Calm3 (Calmodulin-3) in Rattus norvegicus [P0DP31]

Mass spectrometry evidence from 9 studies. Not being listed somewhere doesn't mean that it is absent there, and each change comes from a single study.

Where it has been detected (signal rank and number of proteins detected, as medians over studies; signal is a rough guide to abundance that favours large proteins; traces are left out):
- neurointermediate lobe of pituitary: rank 190 of 7800 (1 study)
- cerebrospinal fluid: rank 79 of 990 (1 study)
- right ventricle: rank 310 of 5300 (1 study)
- right atrium: rank 360 of 5700 (1 study)
- left atrium: rank 370 of 5600 (1 study)
- left ventricle: rank 440 of 5400 (1 study)
- thymus: rank 710 of 3800 (1 study)
- liver microtissues: rank 480 of 880 (1 study)
- lateral septum: rank 1000 of 3800 (1 study)

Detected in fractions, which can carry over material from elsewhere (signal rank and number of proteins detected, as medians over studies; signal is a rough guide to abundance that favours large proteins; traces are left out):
- hippocampus, synaptosomes: rank 180 of 2100 (1 study)
- right ventricle, mitochondria: rank 370 of 2500 (1 study)
- BxPC-3 cells, extracellular vesicles (Homo sapiens with Rattus norvegicus): rank 280 of 960 (1 study)